Arabidopsis thaliana At5g67150 HXXXD-type acyl-transferase family protein

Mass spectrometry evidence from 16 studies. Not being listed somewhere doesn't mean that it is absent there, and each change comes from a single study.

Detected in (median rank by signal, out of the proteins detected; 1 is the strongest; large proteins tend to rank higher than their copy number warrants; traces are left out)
• shoot; no. 2000 of 6000 (3 studies, 2000 to 2700)
• leaf; no. 1600 of 2800 (1 study)
• root; no. 2600 of 7100 (4 studies, 2100 to 4500)
• whole plant; no. 2500 of 4900 (3 studies, 2000 to 5800)
• seedling; no. 2800 of 6100 (5 studies, 2000 to 4100)
• leaf epidermis; no. 2200 of 3700 (1 study)
• leaf epidermis (Arabidopsis thaliana with Fusarium graminearum); no. 2300 of 3600 (1 study)
• seed; no. 4600 of 7800 (1 study)

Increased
• snap33-1 mutant vs wild type [12-day-old Arabidopsis thaliana seedlings]: 1.6x (n=3)
• carbon starvation vs control with carbon, in atg5 knockout [Arabidopsis thaliana plants]: 1.7x (n=4)